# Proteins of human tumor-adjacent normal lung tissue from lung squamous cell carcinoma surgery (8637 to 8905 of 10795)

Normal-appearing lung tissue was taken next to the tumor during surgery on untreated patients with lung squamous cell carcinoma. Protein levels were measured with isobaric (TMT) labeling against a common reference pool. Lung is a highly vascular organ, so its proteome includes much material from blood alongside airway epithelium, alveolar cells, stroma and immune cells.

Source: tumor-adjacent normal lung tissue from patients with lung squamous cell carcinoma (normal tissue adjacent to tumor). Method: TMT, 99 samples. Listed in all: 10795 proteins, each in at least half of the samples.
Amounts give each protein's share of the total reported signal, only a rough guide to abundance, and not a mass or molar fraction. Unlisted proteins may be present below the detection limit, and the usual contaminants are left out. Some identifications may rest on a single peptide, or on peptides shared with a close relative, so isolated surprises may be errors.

| rank | gene | protein id | description | amount (ppm) | seen in |
| --- | --- | --- | --- | --- | --- |
| 8637 | CFAP52 | Q8N1V2 | Cilia- and flagella-associated protein 52 | 3.3 | 94/99 |
| 8638 | DPY19L4 | Q7Z388 | Probable C-mannosyltransferase DPY19L4 | 3.3 | 90/99 |
| 8639 | SLC25A26 | Q70HW3 | Mitochondrial S-adenosylmethionine carrier protein | 3.2 | 99/99 |
| 8640 | VANGL2 | Q9ULK5 | Vang-like protein 2 | 3.2 | 99/99 |
| 8641 | SPTY2D1 | Q68D10 | Protein SPT2 homolog | 3.2 | 99/99 |
| 8642 | UVSSA | Q2YD98 | UV-stimulated scaffold protein A | 3.2 | 99/99 |
| 8643 | SHISA2 | Q6UWI4 | Protein shisa-2 homolog | 3.2 | 99/99 |
| 8644 | MFSD1 | Q9H3U5 | Lysosomal dipeptide transporter MFSD1 | 3.2 | 94/99 |
| 8645 | SNX10 | Q9Y5X0 | Sorting nexin-10 | 3.2 | 99/99 |
| 8646 | ORC1 | Q13415 | Origin recognition complex subunit 1 | 3.2 | 90/99 |
| 8647 | AQP5 | P55064 | Aquaporin-5 | 3.2 | 99/99 |
| 8648 | ODAD4 | Q96NG3 | Outer dynein arm-docking complex subunit 4 | 3.2 | 99/99 |
| 8649 | SDHAF3 | Q9NRP4 | Succinate dehydrogenase assembly factor 3, mitochondrial | 3.2 | 99/99 |
| 8650 | ZNF639 | Q9UID6 | Zinc finger protein 639 | 3.2 | 95/99 |
| 8651 | ST6GALNAC1 | Q9NSC7 | Alpha-N-acetylgalactosaminide alpha-2,6-sialyltransferase 1 | 3.2 | 75/99 |
| 8652 | CGREF1 | Q99674 | Cell growth regulator with EF hand domain protein 1 | 3.2 | 99/99 |
| 8653 | COL4A5 | P29400 | Collagen alpha-5(IV) chain | 3.2 | 89/99 |
| 8654 | COCH | O43405 | Cochlin | 3.2 | 99/99 |
| 8655 | OCC1 | Q8TAD7 | Overexpressed in colon carcinoma 1 protein | 3.2 | 99/99 |
| 8656 | SLC25A42 | Q86VD7 | Mitochondrial coenzyme A transporter SLC25A42 | 3.2 | 94/99 |
| 8657 | ZEB1 | P37275 | Zinc finger E-box-binding homeobox 1 | 3.2 | 99/99 |
| 8658 | PCDH17 | O14917 | Protocadherin-17 | 3.2 | 99/99 |
| 8659 | ITGAE | P38570 | Integrin alpha-E | 3.2 | 90/99 |
| 8660 | ABCC10 | Q5T3U5 | ATP-binding cassette sub-family C member 10 | 3.2 | 99/99 |
| 8661 | PGAP1 | Q75T13 | GPI inositol-deacylase | 3.2 | 99/99 |
| 8662 | PRKN | O60260 | E3 ubiquitin-protein ligase parkin | 3.2 | 99/99 |
| 8663 | RAB11FIP4 | Q86YS3 | Rab11 family-interacting protein 4 | 3.2 | 94/99 |
| 8664 | CEMIP | Q8WUJ3 | Cell migration-inducing and hyaluronan-binding protein | 3.2 | 99/99 |
| 8665 | IFT52 | Q9Y366 | Intraflagellar transport protein 52 homolog | 3.2 | 99/99 |
| 8666 | PIP4P2 | Q8N4L2 | Type 2 phosphatidylinositol 4,5-bisphosphate 4-phosphatase | 3.2 | 95/99 |
| 8667 | ELF3 | P78545 | ETS-related transcription factor Elf-3 | 3.2 | 99/99 |
| 8668 | PIK3IP1 | Q96FE7 | Phosphoinositide-3-kinase-interacting protein 1 | 3.2 | 94/99 |
| 8669 | FADS3 | Q9Y5Q0 | Fatty acid desaturase 3 | 3.2 | 94/99 |
| 8670 | CRNN | Q9UBG3 | Cornulin | 3.2 | 63/99 |
| 8671 | USP20 | Q9Y2K6 | Ubiquitin carboxyl-terminal hydrolase 20 | 3.2 | 99/99 |
| 8672 | SORCS2 | Q96PQ0 | VPS10 domain-containing receptor SorCS2 | 3.2 | 94/99 |
| 8673 | MAP6 | Q96JE9 | Microtubule-associated protein 6 | 3.2 | 99/99 |
| 8674 | SLC34A3 | Q8N130 | Sodium-dependent phosphate transport protein 2C | 3.2 | 72/99 |
| 8675 | ZBTB40 | Q9NUA8 | Zinc finger and BTB domain-containing protein 40 | 3.2 | 99/99 |
| 8676 | CERS5 | Q8N5B7 | Ceramide synthase 5 | 3.2 | 99/99 |
| 8677 | IGKV3-11 | P04433 | Immunoglobulin kappa variable 3-11 | 3.2 | 89/99 |
| 8678 | KMO | O15229 | Kynurenine 3-monooxygenase | 3.2 | 95/99 |
| 8679 | EBP | Q15125 | 3-beta-hydroxysteroid-Delta(8),Delta(7)-isomerase | 3.2 | 95/99 |
| 8680 | ZZZ3 | Q8IYH5 | ZZ-type zinc finger-containing protein 3 | 3.1 | 99/99 |
| 8681 | ATP6V0D2 | Q8N8Y2 | V-type proton ATPase subunit d 2 | 3.1 | 90/99 |
| 8682 | CFAP77 | Q6ZQR2 | Cilia- and flagella-associated protein 77 | 3.1 | 94/99 |
| 8683 | ALKBH3 | Q96Q83 | Alpha-ketoglutarate-dependent dioxygenase alkB homolog 3 | 3.1 | 99/99 |
| 8684 | AP1AR | Q63HQ0 | AP-1 complex-associated regulatory protein | 3.1 | 95/99 |
| 8685 | TSEN54 | Q7Z6J9 | tRNA-splicing endonuclease subunit Sen54 | 3.1 | 99/99 |
| 8686 | FAM168B | A1KXE4 | Myelin-associated neurite-outgrowth inhibitor | 3.1 | 99/99 |
| 8687 | TCF3 | P15923 | Transcription factor E2-alpha | 3.1 | 99/99 |
| 8688 | TRPM7 | Q96QT4 | Transient receptor potential cation channel subfamily M member 7 | 3.1 | 99/99 |
| 8689 | MUC16 | Q8WXI7 | Mucin-16 | 3.1 | 99/99 |
| 8690 | FGF1 | P05230 | Fibroblast growth factor 1 | 3.1 | 93/99 |
| 8691 | B3GNTL1 | Q67FW5 | Queuosine-tRNA galactosyltransferase | 3.1 | 85/99 |
| 8692 | MAPK12 | P53778 | Mitogen-activated protein kinase 12 | 3.1 | 99/99 |
| 8693 | LFNG | Q8NES3 | Beta-1,3-N-acetylglucosaminyltransferase lunatic fringe | 3.1 | 90/99 |
| 8694 | EPHA1 | P21709 | Ephrin type-A receptor 1 | 3.1 | 99/99 |
| 8695 | PLA2G4C | Q9UP65 | Cytosolic phospholipase A2 gamma | 3.1 | 89/99 |
| 8696 | BCL11A | Q9H165 | BCL11 transcription factor A | 3.1 | 99/99 |
| 8697 | ANKRD16 | Q6P6B7 | Ankyrin repeat domain-containing protein 16 | 3.1 | 99/99 |
| 8698 | BBIP1 | A8MTZ0 | BBSome-interacting protein 1 | 3.1 | 86/99 |
| 8699 | RASSF3 | Q86WH2 | Ras association domain-containing protein 3 | 3.1 | 99/99 |
| 8700 | SLC25A16 | P16260 | Solute carrier family 25 member 16 | 3.1 | 99/99 |
| 8701 | MGRN1 | O60291 | E3 ubiquitin-protein ligase MGRN1 | 3.1 | 99/99 |
| 8702 | SPON2 | Q9BUD6 | Spondin-2 | 3.1 | 99/99 |
| 8703 | AMT | P48728 | Aminomethyltransferase, mitochondrial | 3.1 | 90/99 |
| 8704 | MOB4 | Q9Y3A3 | MOB-like protein phocein | 3.1 | 77/99 |
| 8705 | LILRB3 | O75022 | Leukocyte immunoglobulin-like receptor subfamily B member 3 | 3.1 | 94/99 |
| 8706 | ADAMTS12 | P58397 | A disintegrin and metalloproteinase with thrombospondin motifs 12 | 3.1 | 99/99 |
| 8707 | ZDHHC2 | Q9UIJ5 | Palmitoyltransferase ZDHHC2 | 3.1 | 99/99 |
| 8708 | L3MBTL2 | Q969R5 | Lethal(3)malignant brain tumor-like protein 2 | 3.1 | 99/99 |
| 8709 | SHB | Q15464 | SH2 domain-containing adapter protein B | 3.1 | 99/99 |
| 8710 | TGFB3 | P10600 | Transforming growth factor beta-3 proprotein | 3.1 | 94/99 |
| 8711 | RUNX2 | Q13950 | Runt-related transcription factor 2 | 3.1 | 95/99 |
| 8712 | FBXL17 | Q9UF56 | F-box/LRR-repeat protein 17 | 3.1 | 99/99 |
| 8713 | SFXN5 | Q8TD22 | Sideroflexin-5 | 3.1 | 99/99 |
| 8714 | TEKT4 | Q8WW24 | Tektin-4 | 3.1 | 95/99 |
| 8715 | TMEM238 | C9JI98 | Transmembrane protein 238 | 3.1 | 94/99 |
| 8716 | SEMA5A | Q13591 | Semaphorin-5A | 3.1 | 90/99 |
| 8717 | PCGF6 | Q9BYE7 | Polycomb group RING finger protein 6 | 3.1 | 95/99 |
| 8718 | ZNHIT3 | Q15649 | Zinc finger HIT domain-containing protein 3 | 3.1 | 99/99 |
| 8719 | PPM1K | Q8N3J5 | Protein phosphatase Mn(2+)-dependent 1K | 3 | 94/99 |
| 8720 | SPC24 | Q8NBT2 | Kinetochore protein Spc24 | 3 | 99/99 |
| 8721 | NAP1L5 | Q96NT1 | Nucleosome assembly protein 1-like 5 | 3 | 99/99 |
| 8722 | ZDHHC24 | Q6UX98 | Probable palmitoyltransferase ZDHHC24 | 3 | 82/99 |
| 8723 | ZNF276 | Q8N554 | Zinc finger protein 276 | 3 | 99/99 |
| 8724 | TMPRSS4 | Q9NRS4 | Transmembrane protease serine 4 | 3 | 99/99 |
| 8725 | PEX13 | Q92968 | Peroxisomal membrane protein PEX13 | 3 | 99/99 |
| 8726 | ZNF768 | Q9H5H4 | Zinc finger protein 768 | 3 | 99/99 |
| 8727 | R3HDM4 | Q96D70 | R3H domain-containing protein 4 | 3 | 94/99 |
| 8728 | FAM83E | Q2M2I3 | Protein FAM83E | 3 | 95/99 |
| 8729 | ZNF507 | Q8TCN5 | Zinc finger protein 507 | 3 | 95/99 |
| 8730 | SPPL2B | Q8TCT7 | Signal peptide peptidase-like 2B | 3 | 84/99 |
| 8731 | MACC1 | Q6ZN28 | Metastasis-associated in colon cancer protein 1 | 3 | 99/99 |
| 8732 | COL10A1 | Q03692 | Collagen alpha-1(X) chain | 3 | 80/99 |
| 8733 | TINF2 | Q9BSI4 | TERF1-interacting nuclear factor 2 | 3 | 99/99 |
| 8734 | FAM174A | Q8TBP5 | Membrane protein FAM174A | 3 | 85/99 |
| 8735 | THUMPD2 | Q9BTF0 | U6 snRNA (guanine-N(2))-methyltransferase THUMPD2 | 3 | 76/99 |
| 8736 | PPM1L | Q5SGD2 | Protein phosphatase 1L | 3 | 99/99 |
| 8737 | MYORG | Q6NSJ0 | Myogenesis-regulating glycosidase | 3 | 94/99 |
| 8738 | PXMP2 | Q9NR77 | Peroxisomal membrane protein 2 | 3 | 89/99 |
| 8739 | TBC1D9 | Q6ZT07 | TBC1 domain family member 9 | 3 | 99/99 |
| 8740 | FABP6 | P51161 | Gastrotropin | 3 | 94/99 |
| 8741 | C2orf42 | Q9NWW7 | Uncharacterized protein C2orf42 | 3 | 99/99 |
| 8742 | ADAM28 | Q9UKQ2 | Disintegrin and metalloproteinase domain-containing protein 28 | 3 | 99/99 |
| 8743 | NEK3 | P51956 | Serine/threonine-protein kinase Nek3 | 3 | 99/99 |
| 8744 | GYPA | P02724 | Glycophorin-A | 3 | 95/99 |
| 8745 | E4F1 | Q66K89 | Transcription factor E4F1 | 3 | 99/99 |
| 8746 | SNX14 | Q9Y5W7 | Sorting nexin-14 | 3 | 99/99 |
| 8747 | RPGRIP1L | Q68CZ1 | Protein fantom | 3 | 99/99 |
| 8748 | BAZ2B | Q9UIF8 | Bromodomain adjacent to zinc finger domain protein 2B | 3 | 99/99 |
| 8749 | MAML1 | Q92585 | Mastermind-like protein 1 | 3 | 99/99 |
| 8750 | NPRL2 | Q8WTW4 | GATOR1 complex protein NPRL2 | 3 | 99/99 |
| 8751 | ERRFI1 | Q9UJM3 | ERBB receptor feedback inhibitor 1 | 3 | 94/99 |
| 8752 | PCSK5 | Q92824 | Proprotein convertase subtilisin/kexin type 5 | 3 | 99/99 |
| 8753 | PRR14L | Q5THK1 | Protein PRR14L | 3 | 99/99 |
| 8754 | POLR3K | Q9Y2Y1 | DNA-directed RNA polymerase III subunit RPC10 | 3 | 99/99 |
| 8755 | HFE | Q30201 | Hereditary hemochromatosis protein | 3 | 99/99 |
| 8756 | SGCG | Q13326 | Gamma-sarcoglycan | 3 | 86/99 |
| 8757 | ZXDC | Q2QGD7 | Zinc finger protein ZXDC | 3 | 99/99 |
| 8758 | JOSD2 | Q8TAC2 | Josephin-2 | 3 | 91/99 |
| 8759 | EXOG | Q9Y2C4 | Nuclease EXOG, mitochondrial | 3 | 99/99 |
| 8760 | WEE1 | P30291 | Wee1-like protein kinase | 3 | 99/99 |
| 8761 | ADAMTS5 | Q9UNA0 | A disintegrin and metalloproteinase with thrombospondin motifs 5 | 3 | 86/99 |
| 8762 | FAM241B | Q96D05 | Protein FAM241B | 3 | 85/99 |
| 8763 | TAF11 | Q15544 | Transcription initiation factor TFIID subunit 11 | 3 | 89/99 |
| 8764 | ACD | Q96AP0 | Adrenocortical dysplasia protein homolog | 3 | 99/99 |
| 8765 | RPUSD4 | Q96CM3 | Pseudouridylate synthase RPUSD4, mitochondrial | 3 | 94/99 |
| 8766 | IRF7 | Q92985 | Interferon regulatory factor 7 | 3 | 99/99 |
| 8767 | CHST3 | Q7LGC8 | Carbohydrate sulfotransferase 3 | 3 | 90/99 |
| 8768 | SPRY4 | Q9C004 | Protein sprouty homolog 4 | 3 | 99/99 |
| 8769 | KNL1 | Q8NG31 | Outer kinetochore KNL1 complex subunit KNL1 | 3 | 95/99 |
| 8770 | APLF | Q8IW19 | Aprataxin and PNK-like factor | 3 | 99/99 |
| 8771 | DERL2 | Q9GZP9 | Derlin-2 | 3 | 99/99 |
| 8772 | DRAM2 | Q6UX65 | DNA damage-regulated autophagy modulator protein 2 | 3 | 99/99 |
| 8773 | TIMM17B | O60830 | Mitochondrial import inner membrane translocase subunit Tim17-B | 3 | 90/99 |
| 8774 | SREBF1 | P36956 | Sterol regulatory element-binding protein 1 | 3 | 82/99 |
| 8775 | SLC25A25 | Q6KCM7 | Mitochondrial adenyl nucleotide antiporter SLC25A25 | 3 | 99/99 |
| 8776 | CXCL1 | P09341 | Growth-regulated alpha protein | 3 | 99/99 |
| 8777 | MMP11 | P24347 | Stromelysin-3 | 2.9 | 99/99 |
| 8778 | CDK19 | Q9BWU1 | Cyclin-dependent kinase 19 | 2.9 | 95/99 |
| 8779 | BAP1 | Q92560 | Ubiquitin carboxyl-terminal hydrolase BAP1 | 2.9 | 99/99 |
| 8780 | SLCO3A1 | Q9UIG8 | Solute carrier organic anion transporter family member 3A1 | 2.9 | 94/99 |
| 8781 | ERN1 | O75460 | Serine/threonine-protein kinase/endoribonuclease IRE1 | 2.9 | 91/99 |
| 8782 | AIRIM | Q9NX04 | AFG2-interacting ribosome maturation factor | 2.9 | 99/99 |
| 8783 | SLC25A35 | Q3KQZ1 | Solute carrier family 25 member 35 | 2.9 | 99/99 |
| 8784 | ANAPC10 | Q9UM13 | Anaphase-promoting complex subunit 10 | 2.9 | 99/99 |
| 8785 | DNAJB13 | P59910 | DnaJ homolog subfamily B member 13 | 2.9 | 99/99 |
| 8786 | TRIM41 | Q8WV44 | E3 ubiquitin-protein ligase TRIM41 | 2.9 | 94/99 |
| 8787 | MEIS1 | O00470 | Homeobox protein Meis1 | 2.9 | 99/99 |
| 8788 | ALKBH2 | Q6NS38 | DNA oxidative demethylase ALKBH2 | 2.9 | 77/99 |
| 8789 | BEND3 | Q5T5X7 | BEN domain-containing protein 3 | 2.9 | 99/99 |
| 8790 | CUEDC2 | Q9H467 | CUE domain-containing protein 2 | 2.9 | 99/99 |
| 8791 | ITGB8 | P26012 | Integrin beta-8 | 2.9 | 99/99 |
| 8792 | CCN3 | P48745 | CCN family member 3 | 2.9 | 99/99 |
| 8793 | MTG2 | Q9H4K7 | Mitochondrial ribosome-associated GTPase 2 | 2.9 | 99/99 |
| 8794 | TMEM94 | Q12767 | Transmembrane protein 94 | 2.9 | 99/99 |
| 8795 | STK16 | O75716 | Serine/threonine-protein kinase 16 | 2.9 | 99/99 |
| 8796 | NKAPD1 | Q6ZUT1 | Uncharacterized protein NKAPD1 | 2.9 | 99/99 |
| 8797 | CXXC5 | Q7LFL8 | CXXC-type zinc finger protein 5 | 2.9 | 94/99 |
| 8798 | TENM2 | Q9NT68 | Teneurin-2 | 2.9 | 94/99 |
| 8799 | NCBP2AS2 | Q69YL0 | Protein NCBP2AS2 | 2.9 | 99/99 |
| 8800 | ANKRD49 | Q8WVL7 | Ankyrin repeat domain-containing protein 49 | 2.9 | 99/99 |
| 8801 | MILR1 | Q7Z6M3 | Allergin-1 | 2.9 | 95/99 |
| 8802 | CENPL | Q8N0S6 | Centromere protein L | 2.9 | 84/99 |
| 8803 | SEPTIN3 | Q9UH03 | Neuronal-specific septin-3 | 2.9 | 95/99 |
| 8804 | GINS4 | Q9BRT9 | DNA replication complex GINS protein SLD5 | 2.9 | 99/99 |
| 8805 | UBOX5 | O94941 | RING finger protein 37 | 2.9 | 99/99 |
| 8806 | ZDHHC4 | Q9NPG8 | Palmitoyltransferase ZDHHC4 | 2.9 | 99/99 |
| 8807 | MPP2 | Q14168 | MAGUK p55 subfamily member 2 | 2.9 | 86/99 |
| 8808 | HPSE | Q9Y251 | Heparanase | 2.9 | 99/99 |
| 8809 | MARVELD3 | Q96A59 | MARVEL domain-containing protein 3 | 2.9 | 91/99 |
| 8810 | DMKN | Q6E0U4 | Dermokine | 2.9 | 94/99 |
| 8811 | PHETA2 | Q6ICB4 | Sesquipedalian-2 | 2.9 | 99/99 |
| 8812 | ZNF362 | Q5T0B9 | Zinc finger protein 362 | 2.9 | 95/99 |
| 8813 | ENSG00000118412 | ENSG00000118412 |  | 2.9 | 89/99 |
| 8814 | RFLNA | Q6ZTI6 | Refilin-A | 2.9 | 99/99 |
| 8815 | MT-ND5 | P03915 | NADH-ubiquinone oxidoreductase chain 5 | 2.9 | 99/99 |
| 8816 | BNIP3 | Q12983 | BCL2/adenovirus E1B 19 kDa protein-interacting protein 3 | 2.9 | 99/99 |
| 8817 | GINS3 | Q9BRX5 | DNA replication complex GINS protein PSF3 | 2.9 | 99/99 |
| 8818 | ADCY3 | O60266 | Adenylate cyclase type 3 | 2.9 | 99/99 |
| 8819 | IGHV3-11 | P01762 | Immunoglobulin heavy variable 3-11 | 2.9 | 94/99 |
| 8820 | ARV1 | Q9H2C2 | Protein ARV1 | 2.9 | 99/99 |
| 8821 | RSPRY1 | Q96DX4 | RING finger and SPRY domain-containing protein 1 | 2.9 | 99/99 |
| 8822 | ARHGAP28 | Q9P2N2 | Rho GTPase-activating protein 28 | 2.8 | 99/99 |
| 8823 | IL3RA | P26951 | Interleukin-3 receptor subunit alpha | 2.8 | 91/99 |
| 8824 | MMP15 | P51511 | Matrix metalloproteinase-15 | 2.8 | 94/99 |
| 8825 | RNLS | Q5VYX0 | Renalase | 2.8 | 99/99 |
| 8826 | POLD4 | Q9HCU8 | DNA polymerase delta subunit 4 | 2.8 | 81/99 |
| 8827 | CDK5RAP1 | Q96SZ6 | Mitochondrial tRNA methylthiotransferase CDK5RAP1 | 2.8 | 94/99 |
| 8828 | SLC9A7 | Q96T83 | Sodium/hydrogen exchanger 7 | 2.8 | 99/99 |
| 8829 | MBNL3 | Q9NUK0 | Muscleblind-like protein 3 | 2.8 | 82/99 |
| 8830 | YJU2B | P13994 | Probable splicing factor YJU2B | 2.8 | 90/99 |
| 8831 | GP9 | P14770 | Platelet glycoprotein IX | 2.8 | 99/99 |
| 8832 | GPRC5C | Q9NQ84 | G-protein coupled receptor family C group 5 member C | 2.8 | 99/99 |
| 8833 | CHSY1 | Q86X52 | Chondroitin sulfate synthase 1 | 2.8 | 99/99 |
| 8834 | PTK6 | Q13882 | Protein-tyrosine kinase 6 | 2.8 | 94/99 |
| 8835 | NGRN | Q9NPE2 | Neugrin | 2.8 | 99/99 |
| 8836 | OBSCN | Q5VST9 | Obscurin | 2.8 | 86/99 |
| 8837 | IL17RA | Q96F46 | Interleukin-17 receptor A | 2.8 | 99/99 |
| 8838 | MRPL51 | Q4U2R6 | Large ribosomal subunit protein mL51 | 2.8 | 94/99 |
| 8839 | DPH3 | Q96FX2 | Diphthamide biosynthesis protein 3 | 2.8 | 99/99 |
| 8840 | FCHO1 | O14526 | F-BAR domain only protein 1 | 2.8 | 99/99 |
| 8841 | LTC4S | Q16873 | Leukotriene C4 synthase | 2.8 | 99/99 |
| 8842 | PANX1 | Q96RD7 | Pannexin-1 | 2.8 | 99/99 |
| 8843 | ANKRD26 | Q9UPS8 | Ankyrin repeat domain-containing protein 26 | 2.8 | 95/99 |
| 8844 | ZC3H12A | Q5D1E8 | Endoribonuclease ZC3H12A | 2.8 | 99/99 |
| 8845 | LHFPL2 | Q6ZUX7 | LHFPL tetraspan subfamily member 2 protein | 2.8 | 90/99 |
| 8846 | ZDHHC7 | Q9NXF8 | Palmitoyltransferase ZDHHC7 | 2.8 | 99/99 |
| 8847 | GALNT10 | Q86SR1 | Polypeptide N-acetylgalactosaminyltransferase 10 | 2.8 | 99/99 |
| 8848 | LRRC8E | Q6NSJ5 | Volume-regulated anion channel subunit LRRC8E | 2.8 | 99/99 |
| 8849 | SLC29A3 | Q9BZD2 | Equilibrative nucleoside transporter 3 | 2.8 | 94/99 |
| 8850 | ZNF865 | P0CJ78 | Zinc finger protein 865 | 2.8 | 67/99 |
| 8851 | TMEM40 | Q8WWA1 | Transmembrane protein 40 | 2.8 | 99/99 |
| 8852 | MFHAS1 | Q9Y4C4 | Malignant fibrous histiocytoma-amplified sequence 1 | 2.8 | 95/99 |
| 8853 | SIVA1 | O15304 | Apoptosis regulatory protein Siva | 2.8 | 99/99 |
| 8854 | METTL2B | Q6P1Q9 | tRNA N(3)-cytidine methyltransferase METTL2B | 2.8 | 99/99 |
| 8855 | ACOT2 | P49753 | Acyl-coenzyme A thioesterase 2, mitochondrial | 2.8 | 82/99 |
| 8856 | POLE2 | P56282 | DNA polymerase epsilon subunit 2 | 2.8 | 94/99 |
| 8857 | DKK2 | Q9UBU2 | Dickkopf-related protein 2 | 2.8 | 76/99 |
| 8858 | IGHV7-4-1 | A0A0J9YVY3 | Immunoglobulin heavy variable 7-4-1 | 2.8 | 80/99 |
| 8859 | SYTL3 | Q4VX76 | Synaptotagmin-like protein 3 | 2.8 | 99/99 |
| 8860 | SMOC1 | Q9H4F8 | SPARC-related modular calcium-binding protein 1 | 2.8 | 99/99 |
| 8861 | DSCC1 | Q9BVC3 | Sister chromatid cohesion protein DCC1 | 2.8 | 99/99 |
| 8862 | GLT8D2 | Q9H1C3 | Glycosyltransferase 8 domain-containing protein 2 | 2.8 | 95/99 |
| 8863 | SPATA13 | Q96N96 | Spermatogenesis-associated protein 13 | 2.8 | 90/99 |
| 8864 | AMPH | P49418 | Amphiphysin | 2.8 | 85/99 |
| 8865 | PCGF2 | P35227 | Polycomb group RING finger protein 2 | 2.8 | 94/99 |
| 8866 | TMEM141 | Q96I45 | Transmembrane protein 141 | 2.8 | 81/99 |
| 8867 | CCDC68 | Q9H2F9 | Coiled-coil domain-containing protein 68 | 2.8 | 77/99 |
| 8868 | HBG1 | P69891 | Hemoglobin subunit gamma-1 | 2.8 | 90/99 |
| 8869 | SLAMF7 | Q9NQ25 | SLAM family member 7 | 2.8 | 94/99 |
| 8870 | TNFAIP6 | P98066 | Tumor necrosis factor-inducible gene 6 protein | 2.7 | 99/99 |
| 8871 | MFSD11 | O43934 | UNC93-like protein MFSD11 | 2.7 | 94/99 |
| 8872 | MMACHC | Q9Y4U1 | Cyanocobalamin reductase / alkylcobalamin dealkylase | 2.7 | 75/99 |
| 8873 | CEP63 | Q96MT8 | Centrosomal protein of 63 kDa | 2.7 | 99/99 |
| 8874 | MAST2 | Q6P0Q8 | Microtubule-associated serine/threonine-protein kinase 2 | 2.7 | 94/99 |
| 8875 | NOMO2 | Q5JPE7 | BOS complex subunit NOMO2 | 2.7 | 76/99 |
| 8876 | KLHDC3 | Q9BQ90 | Kelch domain-containing protein 3 | 2.7 | 99/99 |
| 8877 | DNAI1 | Q9UI46 | Dynein axonemal intermediate chain 1 | 2.7 | 94/99 |
| 8878 | B9D1 | Q9UPM9 | B9 domain-containing protein 1 | 2.7 | 95/99 |
| 8879 | MGAT5 | Q09328 | Alpha-1,6-mannosylglycoprotein 6-beta-N-acetylglucosaminyltransferase A | 2.7 | 99/99 |
| 8880 | RNF34 | Q969K3 | E3 ubiquitin-protein ligase RNF34 | 2.7 | 99/99 |
| 8881 | ROBO4 | Q8WZ75 | Roundabout homolog 4 | 2.7 | 90/99 |
| 8882 | SPHK2 | Q9NRA0 | Sphingosine kinase 2 | 2.7 | 99/99 |
| 8883 | DCBLD1 | Q8N8Z6 | Discoidin, CUB and LCCL domain-containing protein 1 | 2.7 | 94/99 |
| 8884 | SHCBP1 | Q8NEM2 | SHC SH2 domain-binding protein 1 | 2.7 | 99/99 |
| 8885 | ADAMTS1 | Q9UHI8 | A disintegrin and metalloproteinase with thrombospondin motifs 1 | 2.7 | 99/99 |
| 8886 | TTK | P33981 | Dual specificity protein kinase TTK | 2.7 | 99/99 |
| 8887 | NINJ1 | Q92982 | Ninjurin-1 | 2.7 | 85/99 |
| 8888 | ZNF8 | P17098 | Zinc finger protein 8 | 2.7 | 99/99 |
| 8889 | LIPT2 | A6NK58 | Octanoyl-[acyl-carrier-protein]:protein N-octanoyltransferase LIPT2, mitochondrial | 2.7 | 77/99 |
| 8890 | RFFL | Q8WZ73 | E3 ubiquitin-protein ligase rififylin | 2.7 | 99/99 |
| 8891 | ZBTB10 | Q96DT7 | Zinc finger and BTB domain-containing protein 10 | 2.7 | 89/99 |
| 8892 | FGFR2 | P21802 | Fibroblast growth factor receptor 2 | 2.7 | 94/99 |
| 8893 | PARP16 | Q8N5Y8 | Protein mono-ADP-ribosyltransferase PARP16 | 2.7 | 99/99 |
| 8894 | DCAF16 | Q9NXF7 | DDB1- and CUL4-associated factor 16 | 2.7 | 94/99 |
| 8895 | GPT2 | Q8TD30 | Alanine aminotransferase 2 | 2.7 | 99/99 |
| 8896 | MAGI2 | Q86UL8 | Membrane-associated guanylate kinase, WW and PDZ domain-containing protein 2 | 2.7 | 89/99 |
| 8897 | ACVR1 | Q04771 | Activin receptor type-1 | 2.7 | 99/99 |
| 8898 | SLC25A29 | Q8N8R3 | Mitochondrial basic amino acids transporter | 2.7 | 94/99 |
| 8899 | TRAM2 | Q15035 | Translocating chain-associated membrane protein 2 | 2.7 | 89/99 |
| 8900 | ANGPT1 | Q15389 | Angiopoietin-1 | 2.7 | 95/99 |
| 8901 | MED17 | Q9NVC6 | Mediator of RNA polymerase II transcription subunit 17 | 2.7 | 94/99 |
| 8902 | LCOR | Q96JN0 | Ligand-dependent corepressor | 2.7 | 99/99 |
| 8903 | HMGCR | P04035 | 3-hydroxy-3-methylglutaryl-coenzyme A reductase | 2.7 | 94/99 |
| 8904 | SESN3 | P58005 | Sestrin-3 | 2.7 | 95/99 |
| 8905 | CXCL10 | P02778 | C-X-C motif chemokine 10 | 2.7 | 90/99 |